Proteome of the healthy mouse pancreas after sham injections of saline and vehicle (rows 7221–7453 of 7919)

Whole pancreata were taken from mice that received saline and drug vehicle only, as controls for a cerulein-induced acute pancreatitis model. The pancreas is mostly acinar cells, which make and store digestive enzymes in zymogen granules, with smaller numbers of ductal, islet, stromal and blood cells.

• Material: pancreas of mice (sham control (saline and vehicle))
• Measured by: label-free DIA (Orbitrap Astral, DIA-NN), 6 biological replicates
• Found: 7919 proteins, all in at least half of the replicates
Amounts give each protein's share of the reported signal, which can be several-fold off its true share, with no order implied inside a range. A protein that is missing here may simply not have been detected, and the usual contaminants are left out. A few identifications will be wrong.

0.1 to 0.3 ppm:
• Actr8 – Actin-related protein 8 [Q8R2S9]
• Adam15 – Disintegrin and metalloproteinase domain-containing protein 15 [O88839]
• Afap1 – Actin filament-associated protein 1 [Q80YS6]
• Aldh3b2 – Aldehyde dehydrogenase family 3 member B2 [E9Q3E1]
• Antkmt – Adenine nucleotide translocase lysine N-methyltransferase [Q501J2]
• Ap5m1 – AP-5 complex subunit mu-1 [Q8BJ63]
• Ap5z1 – AP-5 complex subunit zeta-1 [Q3U829]
• Apbb2 – Amyloid beta precursor protein binding family B member 2 [Q9DBR4]
• Arhgap27 – Rho GTPase-activating protein 27 [A2AB59]
• Arhgap29 – Rho GTPase-activating protein 29 [Q8CGF1]
• Arhgap44 – Rho GTPase-activating protein 44 [Q5SSM3]
• Arhgef38 – Rho guanine nucleotide exchange factor 38 [Q80VK6]
• Arsk – Arylsulfatase K [Q9D2L1]
• Arxes1/Arxes2 – Adipocyte-related X-chromosome expressed sequence 1 [C0HK79]
• Asap3 – Arf-GAP with SH3 domain, ANK repeat and PH domain-containing protein 3 [Q5U464]
• Bicd2 – Protein bicaudal D homolog 2 [Q921C5]
• Bid – BH3-interacting domain death agonist [P70444]
• Birc2 – Baculoviral IAP repeat-containing protein 2 [Q62210]
• Borcs7 – BLOC-1-related complex subunit 7 [Q9CRC6]
• Brd7 – Bromodomain-containing protein 7 [O88665]
• Cacnb2 – Voltage-dependent L-type calcium channel subunit beta-2 [Q8CC27]
• Cacul1 – CDK2-associated and cullin domain-containing protein 1 [Q8R0X2]
• Calcrl – Calcitonin gene-related peptide type 1 receptor [Q9R1W5]
• Camkk2 – Calcium/calmodulin-dependent protein kinase kinase 2 [Q8C078]
• Castor2 – Cytosolic arginine sensor for mTORC1 subunit 2 [Q8CAB8]
• Ccdc117 – Coiled-coil domain-containing protein 117 [Q6PB51]
• Cdc27 – Cell division cycle protein 27 homolog [A2A6Q5]
• Cdk1 – Cyclin-dependent kinase 1 [P11440]
• Cdk10 – Cyclin-dependent kinase 10 [Q3UMM4]
• Cemip2 – Cell surface hyaluronidase [Q5FWI3]
• Cep97 – Centrosomal protein of 97 kDa [Q9CZ62]
• Cfap298 – Cilia- and flagella-associated protein 298 [Q8BL95]
• Cir1 – Corepressor interacting with RBPJ 1 [Q9DA19]
• Crym – Ketimine reductase mu-crystallin [O54983]
• Cxxc1 – CXXC-type zinc finger protein 1 [Q9CWW7]
• Daxx – Death domain-associated protein 6 [O35613]
• Dcun1d5 – DCN1-like protein 5 [Q9CXV9]
• Ddx28 – Probable ATP-dependent RNA helicase DDX28 [Q9CWT6]
• Dhx40 – Probable ATP-dependent RNA helicase DHX40 [Q6PE54]
• Dnajc14 – DnaJ homolog subfamily C member 14 [Q921R4]
• Dnajc28 – DnaJ homolog subfamily C member 28 [Q8VCE1]
• Dnmbp – Dynamin-binding protein [Q6TXD4]
• Dock4 – Dedicator of cytokinesis protein 4 [P59764]
• Dok2 – Docking protein 2 [O70469]
• Dolk – Dolichol kinase [Q8R2Y3]
• Dop1b – Protein DOP1B [Q3UHQ6]
• Edrf1 – Erythroid differentiation-related factor 1 [Q6GQV7]
• Efhd1 – EF-hand domain-containing protein D1 [Q9D4J1]
• Ep400 – E1A-binding protein p400 [Q8CHI8]
• Ercc5 – DNA excision repair protein ERCC-5 [P35689]
• Fam76a – Protein FAM76A [Q922G2]
• Fam83b – Protein FAM83B [Q0VBM2]
• Fam83g – Protein FAM83G [Q5SWY7]
• Fam8a1 – Family with sequence similarity 8, member A1 [Q3URQ4]
• Fbxl18 – F-box and leucine-rich repeat protein 18 [F8VQK6]
• Fez2 – Fasciculation and elongation protein zeta-2 [Q6TYB5]
• Fhip1b – FHF complex subunit HOOK-interacting protein 1B [Q3U2I3]
• Fhip2b – FHF complex subunit HOOK-interacting protein 2B [Q80YR2]
• Filip1l – Filamin A-interacting protein 1-like [Q6P6L0]
• Fkrp – Ribitol 5-phosphate transferase FKRP [Q8CG64]
• Foxj2 – Forkhead box protein J2 [Q9ES18]
• Foxo1 – Forkhead box protein O1 [Q9R1E0]
• Frs2 – Fibroblast growth factor receptor substrate 2 [Q8C180]
• Ganc – Neutral alpha-glucosidase C [Q8BVW0]
• Gcfc2 – Intron Large complex component GCFC2 [Q8BKT3]
• Gfod2 – Glucose-fructose oxidoreductase domain-containing protein 2 [Q9CYH5]
• Glce – D-glucuronyl C5-epimerase [Q9EPS3]
• Gnaz – Guanine nucleotide-binding protein G(z) subunit alpha [O70443]
• Gnb4 – Guanine nucleotide-binding protein subunit beta-4 [P29387]
• Gpn3 – GPN-loop GTPase 3 [Q9D3W4]
• Gpx2 – Glutathione peroxidase 2 [Q9JHC0]
• Gramd4 – GRAM domain-containing protein 4 [Q8CB44]
• Grcc10 – Protein C10 [O35127]
• Grtp1 – Growth hormone-regulated TBC protein 1 [Q9D3N8]
• Gstcd – Glutathione S-transferase C-terminal domain-containing protein [Q5RL51]
• Gtf2h1 – General transcription factor IIH subunit 1 [Q9DBA9]
• Haus5 – HAUS augmin-like complex subunit 5 [Q9D786]
• Haus7 – HAUS augmin-like complex subunit 7 [Q8BKT8]
• Hus1 – Checkpoint protein HUS1 [Q8BQY8]
• Ifi203 – Interferon-activable protein 203 [O35368]
• Ifngr1 – Interferon gamma receptor 1 [P15261]
• Ift52 – Intraflagellar transport protein 52 homolog [Q62559]
• Ift88 – Intraflagellar transport protein 88 homolog [Q61371]
• Igfbp4 – Insulin-like growth factor-binding protein 4 [P47879]
• Igfbp6 – Insulin-like growth factor-binding protein 6 [P47880]
• Ighv7-1 – Immunoglobulin heavy variable 7-1 [A0A075B5S2]
• Igkv9-120 – Immunoglobulin kappa chain variable 9-120 [P01639]
• Irs2 – Insulin receptor substrate 2 [P81122]
• Jam2 – Junctional adhesion molecule B [Q9JI59]
• Kat8 – Histone acetyltransferase KAT8 [Q9D1P2]
• Kct2 – Keratinocyte-associated transmembrane protein 2 [Q8K201]
• Kdm5c – Lysine-specific demethylase 5C [P41230]
• Kifc3 – Kinesin-like protein KIFC3 [O35231]
• Krit1 – Krev interaction trapped protein 1 [Q6S5J6]
• L1cam – Neural cell adhesion molecule L1 [P11627]
• Lpcat2 – Lysophosphatidylcholine acyltransferase 2 [Q8BYI6]
• Lrrn1 – Leucine-rich repeat neuronal protein 1 [Q61809]
• Ltbp3 – Latent-transforming growth factor beta-binding protein 3 [Q61810]
• Lzts3 – Leucine zipper putative tumor suppressor 3 [A2AHG0]
• Map4k3 – Mitogen-activated protein kinase kinase kinase kinase 3 [Q99JP0]
• Marco – Macrophage receptor MARCO [Q60754]
• Marveld2 – MARVEL domain-containing protein 2 [Q3UZP0]
• Matn2 – Matrilin-2 [O08746]
• Mcoln1 – Mucolipin-1 [Q99J21]
• Med20 – Mediator of RNA polymerase II transcription subunit 20 [Q9R0X0]
• Med22 – Mediator of RNA polymerase II transcription subunit 22 [Q62276]
• Mgam – Sucrase-isomaltase, intestinal [A0A571BF69]
• Mgat5 – Alpha-1,6-mannosylglycoprotein 6-beta-N-acetylglucosaminyltransferase A [Q8R4G6]
• Mgrn1 – E3 ubiquitin-protein ligase MGRN1 [Q9D074]
• Mlxip – MLX-interacting protein [Q2VPU4]
• Mob3b – MOB kinase activator 3B [Q8VE04]
• Mospd3 – Motile sperm domain-containing protein 3 [Q8BGG6]
• Mpg – DNA-3-methyladenine glycosylase [Q04841]
• Mrfap1 – MORF4 family-associated protein 1 [Q9CQL7]
• Mrgbp – MRG/MORF4L-binding protein [Q9DAT2]
• Mto1 – 5-taurinomethyluridine-[tRNA] synthase subunit MTO1, mitochondrial [Q923Z3]
• Mturn – Maturin [Q8CGA4]
• Myo10 – Unconventional myosin-X [F8VQB6]
• N4bp2l2 – NEDD4-binding protein 2-like 2 [Q8JZS6]
• Nacc1 – Nucleus accumbens-associated protein 1 [Q7TSZ8]
• Ndufaf8 – NADH dehydrogenase [ubiquinone] 1 alpha subcomplex assembly factor 8 [A2AMZ4]
• Nfat5 – Nuclear factor of activated T-cells 5 [Q9WV30]
• Nfya – Nuclear transcription factor Y subunit alpha [P23708]
• Ngef – Ephexin-1 [Q8CHT1]
• Notch1 – Neurogenic locus notch homolog protein 1 [Q01705]
• Notch2 – Neurogenic locus notch homolog protein 2 [O35516]
• Nova2 – RNA-binding protein Nova-2 [A0A1W2P872]
• Npdc1 – Neural proliferation differentiation and control protein 1 [Q64322]
• Nsmce2 – E3 SUMO-protein ligase NSE2 [Q91VT1]
• Ogdhl – 2-oxoglutarate dehydrogenase-like, mitochondrial [B2RXT3]
• Pbx3 – Pre-B-cell leukemia transcription factor 3 [O35317]
• Pcdh1 – Protocadherin 1 [Q8CFX3]
• Pcmtd2 – Protein-L-isoaspartate O-methyltransferase domain-containing protein 2 [Q8BHD8]
• Pdcd2l – Programmed cell death protein 2-like [Q8C5N5]
• Pex13 – Peroxisomal membrane protein PEX13 [Q9D0K1]
• Phospho2 – Pyridoxal phosphate phosphatase PHOSPHO2 [Q9D9M5]
• Phrf1 – PHD and RING finger domain-containing protein 1 [A6H619]
• Pias1 – E3 SUMO-protein ligase PIAS1 [O88907]
• Pign – GPI ethanolamine phosphate transferase 1 [Q9R1S3]
• Pja2 – E3 ubiquitin-protein ligase Praja-2 [Q80U04]
• Pkp1 – Plakophilin-1 [P97350]
• Pogz – Pogo transposable element with ZNF domain [Q8BZH4]
• Pola1 – DNA polymerase alpha catalytic subunit [P33609]
• Pola2 – DNA polymerase alpha subunit B [P33611]
• Polr3d – DNA-directed RNA polymerase III subunit RPC4 [Q91WD1]
• Polr3k – DNA-directed RNA polymerase III subunit RPC10 [Q9CQZ7]
• Ppip5k1 – Inositol hexakisphosphate and diphosphoinositol-pentakisphosphate kinase 1 [A2ARP1]
• Ppp1r3d – Protein phosphatase 1 regulatory subunit [A2AJW4]
• Prkd3 – Serine/threonine-protein kinase D3 [Q8K1Y2]
• Proz – Vitamin K-dependent protein Z [Q9CQW3]
• Prrx1 – Paired mesoderm homeobox protein 1 [P63013]
• Psd3 – PH and SEC7 domain-containing protein 3 [Q2PFD7]
• Ptpn13 – Tyrosine-protein phosphatase non-receptor type 13 [Q64512]
• Pvalb – Parvalbumin alpha [P32848]
• Q3TTL0 – Uncharacterized protein C3orf38 homolog
• Q8BGC1 – UPF0489 protein C5orf22 homolog
• Q8C3W1 – Uncharacterized protein C1orf198 homolog
• R3hcc1l – Coiled-coil domain-containing protein R3HCC1L [Q8BJM3]
• Rab20 – Ras-related protein Rab-20 [P35295]
• Rab40c – Ras-related protein Rab-40C [Q8VHQ4]
• Rel – Proto-oncogene c-Rel [P15307]
• Rflnb – Refilin-B [Q5SVD0]
• Rif1 – Telomere-associated protein RIF1 [Q6PR54]
• Rilp – Rab-interacting lysosomal protein [Q5ND29]
• Rnf10 – E3 ubiquitin-protein ligase RNF10 [Q3UIW5]
• Rnf115 – E3 ubiquitin-protein ligase RNF115 [Q9D0C1]
• Rnf135 – E3 ubiquitin-protein ligase RNF135 [Q9CWS1]
• Ror1 – Inactive tyrosine-protein kinase transmembrane receptor ROR1 [Q9Z139]
• Rpusd3 – Mitochondrial mRNA pseudouridine synthase Rpusd3 [Q14AI6]
• Rxylt1 – Ribitol-5-phosphate xylosyltransferase 1 [Q8VDX6]
• Scap – Sterol regulatory element-binding protein cleavage-activating protein [Q6GQT6]
• Scnm1 – Sodium channel modifier 1 [Q8K136]
• Senp1 – Sentrin-specific protease 1 [P59110]
• Senp7 – Sentrin-specific protease 7 [Q8BUH8]
• Septin10 – Septin-10 [Q8C650]
• Sesn1 – Sestrin-1 [P58006]
• Setd1a – Histone-lysine N-methyltransferase SETD1A [E9PYH6]
• Sgce – Epsilon-sarcoglycan [O70258]
• Sh3bp5l – SH3 domain-binding protein 5-like [Q99LH9]
• Sh3tc1 – SH3 domain and tetratricopeptide repeats 1 [G3X9F6]
• Shank2 – SH3 and multiple ankyrin repeat domains protein 2 [Q80Z38]
• Six5 – Homeobox protein SIX5 [P70178]
• Slc25a44 – Solute carrier family 25 member 44 [Q8BGF9]
• Slc26a2 – Sulfate transporter [Q62273]
• Slc7a14 – Solute carrier family 7 member 14 [Q8BXR1]
• Slc9a9 – Sodium/hydrogen exchanger 9 [Q8BZ00]
• Slco3a1 – Solute carrier organic anion transporter family member 3A1 [Q8R3L5]
• Smad5 – Mothers against decapentaplegic homolog 5 [P97454]
• Smarcd1 – SWI/SNF-related matrix-associated actin-dependent regulator of chromatin subfamily D member 1 [Q61466]
• Smg7 – Nonsense-mediated mRNA decay factor SMG7 [Q5RJH6]
• Smim29 – Small integral membrane protein 29 [Q8R043]
• Snx21 – Sorting nexin-21 [Q3UR97]
• Snx29 – Sorting nexin-29 [Q9D3S3]
• Sox9 – Transcription factor SOX-9 [Q04887]
• Srfbp1 – Serum response factor-binding protein 1 [Q9CZ91]
• St3gal1 – CMP-N-acetylneuraminate-beta-galactosamide-alpha-2,3-sialyltransferase 1 [P54751]
• Stk11ip – Serine/threonine-protein kinase 11-interacting protein [Q3TAA7]
• Suds3 – Sin3 histone deacetylase corepressor complex component SDS3 [Q8BR65]
• Supt3 – SPT3, SAGA and STAGA complex component [Q8BVY4]
• Syt1 – Synaptotagmin-1 [P46096]
• Tada3 – Transcriptional adapter 3 [Q8R0L9]
• Taf1 – Transcription initiation factor TFIID subunit 1 [Q80UV9]
• Taok2 – Serine/threonine-protein kinase TAO2 [Q6ZQ29]
• Tbxas1 – Thromboxane-A synthase [P36423]
• TCAIM – T-cell activation inhibitor, mitochondrial [Q66JZ4]
• Tcf4 – Transcription factor 4 [Q60722]
• Tcp11l1 – T-complex protein 11-like protein 1 [Q8BTG3]
• Tecpr2 – Tectonin beta-propeller repeat containing 2 [Q3UH45]
• Tlcd1 – TLC domain-containing protein 1 [Q99JT6]
• Tlr2 – Toll-like receptor 2 [Q9QUN7]
• Tm7sf2 – Delta(14)-sterol reductase TM7SF2 [Q71KT5]
• Tmem177 – Transmembrane protein 177 [Q8BPE4]
• Tmem39a – Transmembrane protein 39A [Q9CYC3]
• Trim50 – E3 ubiquitin-protein ligase TRIM50 [Q810I2]
• Trmt44 – Probable tRNA (uracil-O(2)-)-methyltransferase [Q9D2Q2]
• Tti1 – TELO2-interacting protein 1 homolog [Q91V83]
• Ubac2 – Ubiquitin-associated domain-containing protein 2 [Q8R1K1]
• Ubap1 – Ubiquitin-associated protein 1 [Q8BH48]
• Ubqln4 – Ubiquilin-4 [Q99NB8]
• Usp34 – Ubiquitin carboxyl-terminal hydrolase 34 [Q6ZQ93]
• Whamm – WASP homolog-associated protein with actin, membranes and microtubules [Q571B6]
• Wrap53 – Telomerase Cajal body protein 1 [Q8VC51]
• Wwc2 – Protein WWC2 [Q6NXJ0]
• Xiap – E3 ubiquitin-protein ligase XIAP [Q60989]
• Zbtb7b – Zinc finger and BTB domain-containing protein 7B [Q64321]
• Zdhhc21 – Palmitoyltransferase ZDHHC21 [Q9D270]
• Zfand5 – AN1-type zinc finger protein 5 [O88878]
• Zfx – Zinc finger X-chromosomal protein [P17012]
• Zfyve26 – Zinc finger FYVE domain-containing protein 26 [Q5DU37]
• Zhx1 – Zinc fingers and homeoboxes protein 1 [P70121]
• Znf277 – Zinc finger protein 277 [E9Q6D6]
• Znf280c – Zinc finger protein 280C [Q6P3Y5]
• Znf524 – Zinc finger protein 524 [Q9D0B1]